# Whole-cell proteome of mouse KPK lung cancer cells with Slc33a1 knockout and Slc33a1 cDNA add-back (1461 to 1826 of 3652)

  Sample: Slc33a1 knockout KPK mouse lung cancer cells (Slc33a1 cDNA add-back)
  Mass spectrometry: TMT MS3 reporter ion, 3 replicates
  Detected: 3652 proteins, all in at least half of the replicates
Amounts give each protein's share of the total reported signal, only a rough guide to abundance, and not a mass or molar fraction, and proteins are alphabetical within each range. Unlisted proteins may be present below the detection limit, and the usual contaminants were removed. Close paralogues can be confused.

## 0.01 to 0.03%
  Aars2, Alanine--tRNA ligase, mitochondrial [Q14CH7]
  Abi1, Abl interactor 1 [J3QNK8]
  Acbd5, Acyl-CoA-binding domain-containing protein 5 [E9QNH7]
  Acot7, Cytosolic acyl coenzyme A thioester hydrolase [E9PYH2]
  Acot8, Acyl-coenzyme A thioesterase 8 [P58137]
  Acp1, Low molecular weight cytosolic acid phosphatase [Q561M1]
  Actr10, Actin-related protein 10 [Q9QZB7]
  Adam10, Disintegrin and metalloproteinase domain-containing protein 10 [O35598]
  Adam17, Disintegrin and metalloproteinase domain-containing protein 17 [E9PXU2]
  Add2, Beta-adducin [Q9QYB8]
  Adnp, Activity-dependent neuroprotector homeobox protein [Q9Z103]
  Adpgk, ADP-dependent glucokinase [A0A1L1SSF2]
  Akt1, RAC-alpha serine/threonine-protein kinase [P31750]
  Alad, Delta-aminolevulinic acid dehydratase [P10518]
  Anapc1, Anaphase-promoting complex subunit 1 [P53995]
  Anapc5, Anaphase-promoting complex subunit 5 [Q8BTZ4]
  Antxr2, Anthrax toxin receptor [A0A0G2JE26]
  Apobr, Apolipoprotein B receptor [Q8VBT6]
  Aprt, Adenine phosphoribosyltransferase [P08030]
  Arfgap1, ADP-ribosylation factor GTPase-activating protein 1 [V9GXM1]
  Arhgap45, Rho GTPase-activating protein 45 [D3Z7R7]
  Arl2, ADP-ribosylation factor-like protein 2 [Q9D0J4]
  Arl3, ADP-ribosylation factor-like protein 3 [Q9WUL7]
  Armc8, Armadillo repeat-containing protein 8 [G3X920]
  Arpc4, Actin-related protein 2/3 complex subunit 4 [P59999]
  Atf1, Cyclic AMP-dependent transcription factor ATF-1 [P81269]
  Atp5f1d, ATP synthase F(1) complex subunit delta, mitochondrial [Q9D3D9]
  Atp6ap2, Renin receptor [Q9CYN9]
  Atp6v1b2, V-type proton ATPase subunit B, brain isoform [P62814]
  Atxn2, Ataxin-2 [E9QM77]
  Bckdha, 2-oxoisovalerate dehydrogenase subunit alpha [Q3U3J1]
  Brd3, Bromodomain-containing protein 3 [Q8K2F0]
  Cab39, Calcium-binding protein 39 [Q06138]
  Cbfb, Core-binding factor subunit beta [Q08024]
  Ccdc12, Coiled-coil domain-containing protein 12 [Q8R344]
  Cdk11b, Cyclin-dependent kinase 11B [P24788]
  Cemip2, Cell surface hyaluronidase [Q5FWI3]
  Cep55, Centrosomal protein of 55 kDa [Q8BT07]
  Cfap20, Cilia- and flagella-associated protein 20 [Q8BTU1]
  Chchd6, MICOS complex subunit Mic25 [Q91VN4]
  Chd1, Chromodomain-helicase-DNA-binding protein 1 [P40201]
  Chordc1, Cysteine and histidine-rich domain-containing protein 1 [Q9D1P4]
  Ciapin1, Anamorsin [Q8WTY4]
  Cisd1, CDGSH iron-sulfur domain-containing protein 1 [Q91WS0]
  Cldn6, Claudin-6 [Q9Z262]
  Clip1, CAP-Gly domain-containing linker protein 1 [F8WIA1]
  Clpb, Caseinolytic peptidase B protein homolog [Q8CCN6]
  Cltb, Clathrin light chain B [Q6IRU5]
  Cnpy4, Protein canopy homolog 4 [Q8BQ47]
  Coa3, Cytochrome c oxidase assembly factor 3 homolog, mitochondrial [Q9D2R6]
  Comt, Catechol O-methyltransferase [O88587]
  Cops8, COP9 signalosome complex subunit 8 [Q8VBV7]
  Coq9, Ubiquinone biosynthesis protein COQ9, mitochondrial [Q8K1Z0]
  Cox15, Heme A synthase COX15 [Q8BJ03]
  Cpsf7, Cleavage and polyadenylation specificity factor subunit 7 [Q8BTV2]
  Cr1l, Complement component receptor 1-like protein [Q64735]
  Crat, Carnitine O-acetyltransferase [P47934]
  Creld2, Protein disulfide isomerase Creld2 [Q9CYA0]
  Cst3, Cystatin-C [P21460]
  Cstf2, Cleavage stimulation factor subunit 2 [Q8BIQ5]
  Ctbp1, C-terminal-binding protein 1 [O88712]
  Ctr9, RNA polymerase-associated protein CTR9 homolog [Q62018]
  Ctsa, Carboxypeptidase [G3X8T3]
  Ctsc, Dipeptidyl peptidase 1 [P97821]
  Cwf19l1, CWF19-like protein 1 [Q8CI33]
  Cyp20a1, Cytochrome P450 20A1 [Q8BKE6]
  Cyp51a1, Lanosterol 14-alpha demethylase [Q8K0C4]
  Dag1, Dystroglycan 1 [Q62165]
  Dazap1, DAZ-associated protein 1 [Q3UGB5]
  Dbt, Lipoamide acyltransferase component of branched-chain alpha-keto acid dehydrogenase complex, mitochondrial [P53395]
  Ddx20, Probable ATP-dependent RNA helicase DDX20 [Q9JJY4]
  Denr, Density-regulated protein [Q9CQJ6]
  Dhfr, Dihydrofolate reductase [P00375]
  Dhx30, ATP-dependent RNA helicase DHX30 [Q99PU8]
  Dlgap4, Disks large-associated protein 4 [B1AZP2]
  Dnaja3, DnaJ homolog subfamily A member 3, mitochondrial [Q99M87]
  Dnajc11, DnaJ homolog subfamily C member 11 [Q5U458]
  Dnajc2, DnaJ homolog subfamily C member 2 [P54103]
  Dnajc7, DnaJ homolog subfamily C member 7 [A0A6I8MWX8]
  Dnajc8, DnaJ homolog subfamily C member 8 [Q6NZB0]
  Dnm1l, Dynamin-1-like protein [Q8K1M6]
  Dnph1, 5-hydroxymethyl-dUMP N-hydrolase [Q80VJ3]
  Dock7, Dedicator of cytokinesis protein 7 [A2A9M4]
  Dynlrb1, Dynein light chain roadblock [A2AVR9]
  Ect2, Protein ECT2 [Q07139]
  Edc3, Enhancer of mRNA-decapping protein 3 [Q8K2D3]
  Efemp1, EGF-containing fibulin-like extracellular matrix protein 1 [Q8BPB5]
  Efnb2, Ephrin-B2 [P52800]
  Eif1ax, Eukaryotic translation initiation factor 1A, X-chromosomal [Q8BMJ3]
  Eif2b2, Translation initiation factor eIF2B subunit beta [Q99LD9]
  Eif2b4, Translation initiation factor eIF-2B subunit delta [D3Z780]
  Eif4e, Eukaryotic translation initiation factor 4E [P63073]
  Elac2, Zinc phosphodiesterase ELAC protein 2 [Q80Y81]
  Eloc, Elongin-C [A0A087WNT1]
  Emc2, ER membrane protein complex subunit 2 [Q9CRD2]
  Emd, Emerin [O08579]
  Epha4, Ephrin type-A receptor 4 [Q03137]
  Ephx1, Epoxide hydrolase 1 [Q9D379]
  Eps15l1, Epidermal growth factor receptor substrate 15-like 1 [Q60902]
  Exoc4, Exocyst complex component 4 [O35382]
  Exosc3, Exosome complex component RRP40 [Q7TQK4]
  F11r, Junctional adhesion molecule A [O88792]
  Fads1, Acyl-CoA (8-3)-desaturase [Q920L1]
  Faf1, FAS-associated factor 1 [P54731]
  Faf2, FAS-associated factor 2 [Q3TDN2]
  Fastkd5, FAST kinase domain-containing protein 5, mitochondrial [A0A0R4J291]
  Fech, Ferrochelatase, mitochondrial [P22315]
  Fip1l1, Pre-mRNA 3'-end-processing factor FIP1 [Q9D824]
  Fkbp5, Peptidyl-prolyl cis-trans isomerase FKBP5 [Q64378]
  Fnbp1l, Formin-binding protein 1-like [E9PUI5]
  Fxr2, Fragile X mental retardation syndrome-related protein 2 [Q6P5B5]
  G6pdx, Glucose-6-phosphate 1-dehydrogenase X [Q00612]
  Gadd45gip1, Large ribosomal subunit protein mL64 [Q9CR59]
  Galnt2, Polypeptide N-acetylgalactosaminyltransferase 2 [Q6PB93]
  Gapvd1, GTPase-activating protein and VPS9 domain-containing protein 1 [Q6PAR5]
  Gbf1, Golgi-specific brefeldin A-resistance guanine nucleotide exchange factor 1 [Q6DFZ1]
  Gfm2, Ribosome-releasing factor 2, mitochondrial [Q8R2Q4]
  Gid8, Glucose-induced degradation protein 8 homolog [Q9D7M1]
  Glrx5, Glutaredoxin-related protein 5, mitochondrial [Q80Y14]
  Gnaq, Guanine nucleotide-binding protein G(q) subunit alpha [P21279]
  Gnl1, Guanine nucleotide-binding protein-like 1 [P36916]
  Gnl2, Nucleolar GTP-binding protein 2 [Q99LH1]
  Golga3, Golgin subfamily A member 3 [E9QP99]
  Golim4, Golgi integral membrane protein 4 [D3YVW2]
  Golm1, Golgi membrane protein 1 [Q91XA2]
  Gpat4, Glycerol-3-phosphate acyltransferase 4 [Q8K2C8]
  Gps1, COP9 signalosome complex subunit 1 [G3UXW9]
  Grcc10, Protein C10 [O35127]
  Gsr, Glutathione reductase, mitochondrial [P47791]
  Gss, Glutathione synthetase [P51855]
  Gstp1, Glutathione S-transferase P 1 [P19157]
  Gtf3c1, General transcription factor 3C polypeptide 1 [Q8K284]
  Gtf3c4, General transcription factor 3C polypeptide 4 [Q8BMQ2]
  H3-5, Histone H3.3C [P02301]
  Hat1, Histone acetyltransferase type B catalytic subunit [Q8BY71]
  Hccs, Holocytochrome c-type synthase [P53702]
  Heatr5a, HEAT repeat-containing protein 5A [Q5PRF0]
  Hmgn2, Non-histone chromosomal protein HMG-17 [P09602]
  Hnrnpa0, Heterogeneous nuclear ribonucleoprotein A0 [Q9CX86]
  Hspa1b, Heat shock 70 kDa protein 1B [P17879]
  Iah1, Isoamyl acetate-hydrolyzing esterase 1 homolog [Q9DB29]
  Igfbp7, Insulin-like growth factor-binding protein 7 [F8WH23]
  Impa1, Inositol monophosphatase 1 [O55023]
  Ints3, Integrator complex subunit 3 [Q7TPD0]
  Ints7, Integrator complex subunit 7 [A0A0R4J0E4]
  Irf2bp2, Interferon regulatory factor 2-binding protein 2 [E9Q1P8]
  Itm2b, Integral membrane protein 2B [O89051]
  Itpa, Inosine triphosphate pyrophosphatase [Q9D892]
  Jpt2, Jupiter microtubule associated homolog 2 [Q6PGH2]
  Kdm5c, Lysine-specific demethylase 5C [P41230]
  Kif11, Kinesin-like protein KIF11 [Q6P9P6]
  Kif20b, Kinesin-like protein KIF20B [Q80WE4]
  Kif2c, Kinesin-like protein KIF2C [Q922S8]
  Lama5, Laminin subunit alpha-5 [Q61001]
  Larp4, La-related protein 4 [G3X9Q6]
  Lars2, Probable leucine--tRNA ligase, mitochondrial [Q8VDC0]
  Lgals3bp, Galectin-3-binding protein [Q07797]
  Lig3, DNA ligase [K4DI59]
  Lpcat4, Lysophospholipid acyltransferase LPCAT4 [Q6NVG1]
  Lrp1, Prolow-density lipoprotein receptor-related protein 1 [A0A0R4J0I9]
  Lsm7, U6 snRNA-associated Sm-like protein LSm7 [Q9CQQ8]
  Man1a2, Mannosyl-oligosaccharide 1,2-alpha-mannosidase IB [P39098]
  Map1s, Microtubule-associated protein 1S [Q8C052]
  Map2k4, Dual specificity mitogen-activated protein kinase kinase 4 [P47809]
  Mcmbp, Mini-chromosome maintenance complex-binding protein [Q8R3C0]
  Mcub, Calcium uniporter regulatory subunit MCUb, mitochondrial [Q810S1]
  Med1, Mediator of RNA polymerase II transcription subunit 1 [Q925J9]
  Mki67, Proliferation marker protein Ki-67 [E9PVX6]
  Morf4l2, Mortality factor 4-like protein 2 [Q9R0Q4]
  Mrpl13, Large ribosomal subunit protein uL13m [Q9D1P0]
  Mrpl37, Large ribosomal subunit protein mL37 [Q921S7]
  Mrpl38, Large ribosomal subunit protein mL38 [Q8K2M0]
  Mrpl39, Large ribosomal subunit protein mL39 [Q9JKF7]
  Mrpl4, Large ribosomal subunit protein uL4m [Q9DCU6]
  Mrpl44, Large ribosomal subunit protein mL44 [Q9CY73]
  Mrpl46, Large ribosomal subunit protein mL46 [Q9EQI8]
  Mrpl58, Large ribosomal subunit protein mL62 [Q8R035]
  Mrps15, Small ribosomal subunit protein uS15m [Q9DC71]
  Mrps26, Small ribosomal subunit protein mS26 [Q80ZS3]
  Mrps6, Small ribosomal subunit protein bS6m [P58064]
  Mrps9, Small ribosomal subunit protein uS9m [Q9D7N3]
  Msln, Mesothelin [A0A494B9A6]
  Mtch2, Mitochondrial carrier homolog 2 [Q791V5]
  Mtif2, Translation initiation factor IF-2, mitochondrial [Q91YJ5]
  Mtpn, Myotrophin [P62774]
  Myg1, MYG1 exonuclease [Q9JK81]
  Myl12a, Myosin, light chain 12A, regulatory, non-sarcomeric [Q6ZWQ9]
  Myo1c, Unconventional myosin-Ic [Q9WTI7]
  Nadk2, NAD kinase 2, mitochondrial [Q8C5H8]
  Napa, Alpha-soluble NSF attachment protein [Q9DB05]
  Napg, Gamma-soluble NSF attachment protein [D3Z4B2]
  Nat10, RNA cytidine acetyltransferase [Q8K224]
  Ncbp1, Nuclear cap-binding protein subunit 1 [Q3UYV9]
  Ndc1, Nucleoporin NDC1 [Q8VCB1]
  Ndufa9, NADH dehydrogenase [ubiquinone] 1 alpha subcomplex subunit 9, mitochondrial [Q9DC69]
  Ndufb4, NADH dehydrogenase [ubiquinone] 1 beta subcomplex subunit 4 [Q9CQC7]
  Ndufs3, NADH dehydrogenase [ubiquinone] iron-sulfur protein 3, mitochondrial [Q9DCT2]
  Ndufs6, NADH dehydrogenase [ubiquinone] iron-sulfur protein 6, mitochondrial [P52503]
  Ndufs7, NADH dehydrogenase [ubiquinone] iron-sulfur protein 7, mitochondrial [Q9DC70]
  Neo1, Neogenin [E9QK04]
  Nfs1, Cysteine desulfurase [Q9Z1J3]
  Nipsnap1, Protein NipSnap homolog 1 [O55125]
  Nit2, Omega-amidase NIT2 [Q9JHW2]
  Nnt, NAD(P) transhydrogenase, mitochondrial [Q61941]
  Nol4l, Nucleolar protein 4-like [Q3UH85]
  Nop14, Nucleolar protein 14 [Q8R3N1]
  Nptn, Neuroplastin [P97300]
  Nrde2, Nuclear exosome regulator NRDE2 [Q80XC6]
  Nsrp1, Nuclear speckle splicing regulatory protein 1 [Q5NCR9]
  Nt5dc3, 5'-nucleotidase domain-containing protein 3 [Q3UHB1]
  Nudt9, ADP-ribose pyrophosphatase, mitochondrial [Q8BVU5]
  Nufip2, FMR1-interacting protein NUFIP2 [Q5F2E7]
  Nup88, Nuclear pore complex protein Nup88 [Q8CEC0]
  Oxsr1, Serine/threonine-protein kinase OSR1 [Q6P9R2]
  Pafah1b1, Platelet-activating factor acetylhydrolase IB subunit beta [P63005]
  Pak1ip1, p21-activated protein kinase-interacting protein 1 [Q9DCE5]
  Pcbd2, Pterin-4-alpha-carbinolamine dehydratase 2 [Q9CZL5]
  Pcnp, PEST proteolytic signal-containing nuclear protein [Q6P8I4]
  Pcyox1, Prenylcysteine oxidase 1 [Q9CQF9]
  Pdha1, Pyruvate dehydrogenase E1 component subunit alpha, somatic form, mitochondrial [P35486]
  Pdhx, Pyruvate dehydrogenase protein X component, mitochondrial [Q8BKZ9]
  Pdlim7, PDZ and LIM domain protein 7 [Q3TJD7]
  Pdzd8, PDZ domain-containing protein 8 [B9EJ80]
  Pea15, Astrocytic phosphoprotein PEA-15 [Q62048]
  Pelp1, Proline-, glutamic acid- and leucine-rich protein 1 [Q9DBD5]
  Pes1, Pescadillo homolog [Q5SQ20]
  Pex14, Peroxisomal membrane protein PEX14 [Q9R0A0]
  Pex19, Peroxisomal biogenesis factor 19 [Q8VCI5]
  Pfdn6, Prefoldin subunit 6 [Q03958]
  Pgam5, Serine/threonine-protein phosphatase PGAM5, mitochondrial [Q8BX10]
  Phldb2, Pleckstrin homology-like domain family B member 2 [Q8K1N2]
  Pi4k2a, Phosphatidylinositol 4-kinase type 2-alpha [Q2TBE6]
  Pin4, Peptidyl-prolyl cis-trans isomerase NIMA-interacting 4 [Q9CWW6]
  Pir, Pirin [Q9D711]
  Pkn2, Serine/threonine-protein kinase N2 [Q8BWW9]
  Plbd2, Putative phospholipase B-like 2 [Q3TCN2]
  Plcb3, 1-phosphatidylinositol 4,5-bisphosphate phosphodiesterase beta-3 [P51432]
  Plgrkt, Plasminogen receptor (KT) [Q9D3P8]
  Plin2, Perilipin-2 [P43883]
  Plod2, Procollagen-lysine 5-dioxygenase [E9Q718]
  Pnkp, Bifunctional polynucleotide phosphatase/kinase [G5E8N7]
  Poglut2, Protein O-glucosyltransferase 2 [Q9JHP7]
  Pogz, Pogo transposable element with ZNF domain [Q8BZH4]
  Ppil1, Peptidyl-prolyl cis-trans isomerase-like 1 [Q9D0W5]
  Ppp1r10, Serine/threonine-protein phosphatase 1 regulatory subunit 10 [Q80W00]
  Ppp1r2, Protein phosphatase inhibitor 2 [Q9DCL8]
  Ppp2ca, Serine/threonine-protein phosphatase 2A catalytic subunit alpha isoform [P63330]
  Ppp3r1, Calcineurin subunit B type 1 [Q63810]
  Ppp4c, Serine/threonine-protein phosphatase 4 catalytic subunit [P97470]
  Ppp4r2, Serine/threonine-protein phosphatase 4 regulatory subunit 2 [A0A0R4J0U2]
  Ppp4r3b, Serine/threonine-protein phosphatase 4 regulatory subunit 3B [Q922R5]
  Praf2, PRA1 family protein 2 [Q9JIG8]
  Prc1, Protein regulator of cytokinesis 1 [G3UWQ7]
  Prdx3, Thioredoxin-dependent peroxide reductase, mitochondrial [P20108]
  Preb, Guanine nucleotide-exchange factor SEC12 [Q9WUQ2]
  Prrc2b, Protein PRRC2B [F8WHT3]
  Prune1, Exopolyphosphatase PRUNE1 [Q8BIW1]
  Psma4, Proteasome subunit alpha type-4 [Q9R1P0]
  Psmb1, Proteasome subunit beta type-1 [O09061]
  Ptgfrn, Prostaglandin F2 receptor negative regulator [Q9WV91]
  Ptk7, Inactive tyrosine-protein kinase 7 [Q8BKG3]
  Pura, Transcriptional activator protein Pur-alpha [P42669]
  Pvr, Poliovirus receptor [Q8K094]
  Pygb, Glycogen phosphorylase, brain form [Q8CI94]
  Qdpr, Dihydropteridine reductase [Q8BVI4]
  Qser1, Glutamine and serine-rich protein 1 [A0A338P6K9]
  Rab10, Ras-related protein Rab-10 [P61027]
  Rab12, Ras-related protein Rab-12 [A2CG35]
  Rab35, Ras-related protein Rab-35 [Q6PHN9]
  Rab8a, Ras-related protein Rab-8A [P55258]
  Ralb, Ras-related protein Ral-B [Q9JIW9]
  Rbm10, RNA-binding protein 10 [Q99KG3]
  Rbm27, RNA-binding protein 27 [Q5SFM8]
  Rbm3, RNA-binding protein 3 [O89086]
  Rbm47, RNA-binding protein 47 [D3Z113]
  Rdh11, Retinol dehydrogenase 11 [Q9QYF1]
  Rer1, Protein RER1 [Q9CQU3]
  Rhog, Rho-related GTP-binding protein RhoG [P84096]
  Rpl22l1, Ribosomal protein eL22-like 1 [Q9D7S7]
  Rpl26, Large ribosomal subunit protein uL24 [P61255]
  Rprd2, Regulation of nuclear pre-mRNA domain-containing protein 2 [Q6NXI6]
  Rps19bp1, Active regulator of SIRT1 [Q8C6B9]
  Rrm2, Ribonucleoside-diphosphate reductase subunit M2 [P11157]
  Rrp1, Ribosomal RNA processing protein 1 homolog A [P56183]
  Rwdd1, RWD domain-containing protein 1 [Q9CQK7]
  Sacm1l, Phosphatidylinositol-3-phosphatase SAC1 [A0A5F8MPK9]
  Scaf8, SR-related and CTD-associated factor 8 [Q6DID3]
  Scfd2, Sec1 family domain-containing protein 2 [Q8BTY8]
  Scrib, Protein scribble homolog [Q80U72]
  Sdhc, Succinate dehydrogenase cytochrome b560 subunit, mitochondrial [Q9CZB0]
  Sec24c, Sec24-related gene family, member C (S. cerevisiae) [G3X972]
  Sf3b6, Splicing factor 3B subunit 6 [P59708]
  Sh3bp4, SH3 domain-binding protein 4 [Q921I6]
  Sh3glb1, Endophilin-B1 [A0A0G2JEC4]
  Sh3kbp1, SH3 domain-containing kinase-binding protein 1 [Q8R550]
  Slc12a7, Solute carrier family 12 member 7 [Q9WVL3]
  Slc1a4, Neutral amino acid transporter A [O35874]
  Slc29a1, Equilibrative nucleoside transporter 1 [Q9JIM1]
  Slc35d1, Nucleotide sugar transporter SLC35D1 [A2AKQ0]
  Slc38a10, Putative sodium-coupled neutral amino acid transporter 10 [J3QNE8]
  Slc4a4, Anion exchange protein [A0A668KM61]
  Slc6a6, Sodium- and chloride-dependent taurine transporter [O35316]
  Smap, Small acidic protein [Q9R0P4]
  Smarcc2, SWI/SNF complex subunit SMARCC2 [Q6PDG5]
  Smpd4, Sphingomyelin phosphodiesterase 4 [Q6ZPR5]
  Snrpd3, Small nuclear ribonucleoprotein Sm D3 [P62320]
  Snx6, Sorting nexin-6 [Q6P8X1]
  Soat1, Sterol O-acyltransferase 1 [Q61263]
  Spart, Spartin [Q8R1X6]
  Spg7, Mitochondrial inner membrane m-AAA protease component paraplegin [Q3ULF4]
  Srp19, Signal recognition particle 19 kDa protein [Q9D104]
  Ssr4, Signal sequence receptor subunit delta [Q9D8L3]
  Stag2, Cohesin subunit SA-2 [A2AFF6]
  Stam, Signal transducing adapter molecule 1 [P70297]
  Stk24, Serine/threonine-protein kinase 24 [Q99KH8]
  Stk3, Serine/threonine-protein kinase 3 [Q9JI10]
  Stx5, Syntaxin-5 [Q8K1E0]
  Stxbp2, Syntaxin-binding protein 2 [F8WGM5]
  Sub1, Activated RNA polymerase II transcriptional coactivator p15 [P11031]
  Sumo3, Small ubiquitin-related modifier [G3UZA7]
  Sun2, SUN domain-containing protein 2 [Q8BJS4]
  Suox, Sulfite oxidase, mitochondrial [Q8R086]
  Sytl5, Synaptotagmin-like protein 5 [Q80T23]
  Taok1, Serine/threonine-protein kinase TAO1 [Q5F2E8]
  Tbcd, Tubulin-specific chaperone D [Q8BYA0]
  Tbl3, Transducin beta-like protein 3 [Q8C4J7]
  Tfip11, Tuftelin-interacting protein 11 [Q9ERA6]
  Thyn1, Thymocyte nuclear protein 1 [Q91YJ3]
  Tmem109, Voltage-gated monoatomic cation channel TMEM109 [Q3UBX0]
  Tomm20, Mitochondrial import receptor subunit TOM20 homolog [Q9DCC8]
  Tor1b, Torsin-1B [Q9ER41]
  Tpx2, Targeting protein for Xklp2 [A2APB8]
  Trir, Telomerase RNA component interacting RNase [Q9D735]
  Trmt112, Multifunctional methyltransferase subunit TRM112-like protein [Q9DCG9]
  Txndc12, Thioredoxin domain-containing protein 12 [Q9CQU0]
  Txndc9, Thioredoxin domain-containing protein 9 [Q9CQ79]
  Uap1l1, UDP-N-acetylhexosamine pyrophosphorylase-like protein 1 [Q3TW96]
  Ubap2, Ubiquitin-associated protein 2 [Q91VX2]
  Ube2j1, Ubiquitin-conjugating enzyme E2 J1 [Q9JJZ4]
  Ubqln4, Ubiquilin-4 [Q99NB8]
  Uchl5, Ubiquitin carboxyl-terminal hydrolase isozyme L5 [Q9WUP7]
  Ufl1, E3 UFM1-protein ligase 1 [Q8CCJ3]
  Ufsp2, Ufm1-specific protease 2 [Q99K23]
  Unc45a, Protein unc-45 homolog A [A0A5K1VVS7]
  Usp15, Ubiquitin carboxyl-terminal hydrolase 15 [Q8R5H1]
  Usp39, Ubiquitin carboxyl-terminal hydrolase 39 [Q3TIX9]
  Usp48, Ubiquitin carboxyl-terminal hydrolase 48 [Q3V0C5]
  Vamp7, Vesicle-associated membrane protein 7 [P70280]
  Vbp1, Prefoldin subunit 3 [P61759]
  Vnn1, Pantetheinase [Q9Z0K8]
  Vps13a, Intermembrane lipid transfer protein VPS13A [Q5H8C4]
  Vrk2, Serine/threonine-protein kinase VRK2 [Q8BN21]
  Vwa8, von Willebrand factor A domain-containing protein 8 [Q8CC88]
  Wars2, Tryptophan--tRNA ligase, mitochondrial [Q9CYK1]
  Wdhd1, WD repeat and HMG-box DNA-binding protein 1 [A0A2K6EDP7]
  Wfs1, Wolframin [P56695]
  Wiz, Protein Wiz [F6ZBR8]
  Xab2, Pre-mRNA-splicing factor SYF1 [Q9DCD2]
  Xrcc5, X-ray repair cross-complementing protein 5 [P27641]
  Yars2, Tyrosine--tRNA ligase, mitochondrial [Q8BYL4]
  Ybx3, Y-box-binding protein 3 [Q9JKB3]
  Zbtb7a, Zinc finger and BTB domain-containing protein 7A [O88939]
  Znf207, BUB3-interacting and GLEBS motif-containing protein ZNF207 [Q9JMD0]
  Znf830, Zinc finger protein 830 [Q8R1N0]
  Zpr1, Zinc finger protein ZPR1 [Q62384]
  Zw10, Centromere/kinetochore protein zw10 homolog [O54692]